Fungal lipase-type domain-containing protein (C40H1.7) in Caenorhabditis elegans [A0A1I6CM73]

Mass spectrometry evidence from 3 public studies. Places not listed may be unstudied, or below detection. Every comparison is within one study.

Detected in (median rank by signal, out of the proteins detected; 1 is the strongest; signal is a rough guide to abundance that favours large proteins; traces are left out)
* whole body | no. 3100 of 4900 (2 studies, 3000 to 3200)

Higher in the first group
* adult day 12 vs adult day 2, both control RNAi [whole adult Caenorhabditis elegans worms fed E. coli HT115]: 6.2x (n=5)

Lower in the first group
* UV-B (60 mJ/cm2, 6 h) vs mock treatment [whole L1 larvae of Caenorhabditis elegans lin-52(n771) mutants]: 13x (n=5)
* daf-2(e1370) vs wild type, both at day 15 of adulthood [whole adult C. elegans worms]: 5.2x (n=4)